# Homo sapiens Ankyrin repeat domain-containing protein 35 (ANKRD35) [Q8N283]

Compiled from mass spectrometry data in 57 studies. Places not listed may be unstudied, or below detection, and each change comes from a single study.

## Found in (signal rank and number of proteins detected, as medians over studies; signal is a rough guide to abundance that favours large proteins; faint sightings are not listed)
- chorionic villi — #90 of 1500 (1 study)
- decidua — #360 of 1900 (1 study)
- saliva — #430 of 1000 (1 study)
- SiHa cells — #530 of 1400 (1 study)
- C-33 A cells — #550 of 1400 (1 study)
- iPSC-derived cardiac cells — #1400 of 6800 (1 study)
- NT2-D1 cells — #1300 of 4800 (1 study)
- JSQ-3 cells — #1100 of 3300 (1 study)
- testis — #900 of 2000 (1 study)
- valve interstitial cells — #1900 of 7600 (1 study)
- tonsil — #1600 of 5000 (1 study)
- BeWo b30 cells — #1300 of 3300 (1 study)
- esophagus — #1600 of 4700 (2 studies, 1300 to 1900)
- epidermis of skin equivalent — #1400 of 3700 (1 study)
- SQ20B cells — #1500 of 3200 (1 study)
- organotypic epidermis — #2400 of 6700 (1 study)
- soleus muscle — #2400 of 5800 (1 study)
- cerebral cortex — #2400 of 5600 (1 study)
- skin organoid epidermis — #2900 of 7100 (1 study)
- prostate — #1800 of 2500 (1 study)
- midbrain organoids — #2900 of 6300 (1 study)
- skin — #2700 of 5200 (3 studies, 1900 to 2700)
- SCC61 cells — #2100 of 3300 (1 study)
- synovial fibroblasts — #2900 of 6000 (1 study)
- embryonic stem cells — #3600 of 9000 (1 study)
- stratum corneum — #2300 of 3500 (1 study)
- liver — #3000 of 6100 (5 studies, 2600 to 4800)
- blastocyst — #3000 of 5800 (1 study)
- PL-21 cells — #3100 of 5700 (1 study)
- hepatocytes — #2700 of 4500 (3 studies, 2100 to 3500)
- foreskin fibroblasts — #4100 of 9000 (1 study)
- nasal epithelium ALI culture — #2800 of 4300 (1 study)
- pancreatic tumor — #4100 of 8200 (2 studies, 3600 to 4500)
- nasal epithelium ALI culture (Homo sapiens with Severe acute respiratory syndrome coronavirus 2) — #3000 of 4300 (1 study)
- A549-ACE2 cells (Homo sapiens with Severe acute respiratory syndrome-related coronavirus) — #3200 of 4800 (1 study)
- THP-1 cells — #3600 of 6100 (1 study)
- mesenchymal stem cells — #3900 of 6900 (2 studies, 2900 to 5000)
- HL-60 cells — #3800 of 5700 (1 study)
- induced pluripotent stem cells — #4000 of 6100 (2 studies, 1700 to 6400)
- Merkel cell carcinoma xenograft tumor (Homo sapiens with Mus musculus) — #5300 of 11000 (1 study)
- AML cells — #4400 of 6600 (1 study)
- SH-SY5Y cells — #5100 of 8700 (1 study)
- Mast97 cells — #5200 of 8700 (1 study)
- MAST109 cells — #5500 of 8700 (1 study)
- KCNR cells — #5600 of 8700 (1 study)
- HCT116 cells — #5700 of 8500 (2 studies, 3900 to 7400)
- embryoid bodies — #6100 of 9500 (1 study)

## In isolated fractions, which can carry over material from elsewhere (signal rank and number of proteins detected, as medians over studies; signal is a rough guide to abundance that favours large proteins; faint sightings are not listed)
- HEK293 cells, exported nanoparticle-condensate complexes — #430 of 2500 (1 study)

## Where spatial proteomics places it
- plasma membrane — liver, SGBS adipocytes
- mitochondrion — NCI-H1975 cells

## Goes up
- doxycycline-induced EWSR1-ERG knockdown vs untreated [human EW-3 Ewing sarcoma cells with doxycycline-inducible EWSR1-ERG shRNA]: 1.5× (n=3)
- replicative senescence vs proliferative cells [human IMR90 lung fibroblasts]: 1.9× (n=4)
- day 7 of neuronal differentiation vs undifferentiated iPSCs [human KOLF2.1J iPSCs differentiated into neurons in culture]: 4× (n=5)
- day 10 of neuronal differentiation vs undifferentiated iPSCs [human KOLF2.1J iPSCs differentiated into neurons in culture]: 2.5× (n=5)
- 2 days after wounding vs 1 day after wounding [full-thickness skin biopsies from leg wounds of healthy older adults]: 1.9× (n=14)

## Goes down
- iPSC 201B7 vs parental dermal fibroblasts [human induced pluripotent stem cells 201B7 vs human dermal fibroblasts HDF1388 in culture]: 4.7× (n=3)
- 10 µM TBBPA vs DMSO (4 days) [in vitro differentiated human SGBS adipocytes]: 1.7× (n=4)
- 10 µM TBBPS vs DMSO (4 days) [in vitro differentiated human SGBS adipocytes]: 1.5× (n=4)
- 10 µM TCBPA vs DMSO (4 days) [in vitro differentiated human SGBS adipocytes]: 1.7× (n=4)
- rosiglitazone vs DMSO (8 days) [in vitro differentiated human SGBS adipocytes]: 2.6× (n=3); this study has 4 more such comparisons

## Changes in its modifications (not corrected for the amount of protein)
- S271 phosphorylation (Q8N283): 2 µM rosiglitazone vs solvent control [differentiated human SGBS adipocytes at day 12]: 7.7× higher (n=4)
- S271 phosphorylation (Q8N283): differentiated adipocytes (solvent) vs preadipocytes [differentiated human SGBS adipocytes at day 12 vs human SGBS preadipocytes]: quantified only in solvent (n=4)